== Trypanosoma cruzi C4B63_21g35, Putative Ras-related protein RabX1 ==

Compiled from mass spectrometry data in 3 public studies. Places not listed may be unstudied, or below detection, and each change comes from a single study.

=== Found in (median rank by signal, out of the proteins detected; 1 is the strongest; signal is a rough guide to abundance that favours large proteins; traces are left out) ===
* cultured cells (Trypanosoma cruzi with Rattus norvegicus) — rank 290 of 3100 (1 study)
* trypomastigotes — rank 570 of 2300 (1 study)
* cultured cells — rank 1300 of 3200 (1 study)

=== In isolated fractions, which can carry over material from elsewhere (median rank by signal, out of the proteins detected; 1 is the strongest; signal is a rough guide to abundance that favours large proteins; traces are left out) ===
* cultured cells, soluble fraction — rank 510 of 2000 (1 study)

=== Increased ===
* metacyclic trypomastigotes vs epimastigotes [Trypanosoma cruzi Sylvio X10 metacyclic trypomastigotes purified from culture vs Trypanosoma cruzi Sylvio X10 epimastigotes from axenic culture]: 1.9x (n=4)
* amastigotes vs epimastigotes [Trypanosoma cruzi Sylvio X10 amastigotes purified from infected H9-C2 cardiomyocyte cultures vs Trypanosoma cruzi Sylvio X10 epimastigotes from axenic culture]: 5.2x (n=4)
* cell-derived trypomastigotes vs epimastigotes [Trypanosoma cruzi Sylvio X10 cell culture-derived trypomastigotes from infected H9-C2 cardiomyocyte cultures vs Trypanosoma cruzi Sylvio X10 epimastigotes from axenic culture]: 2.5x (n=4)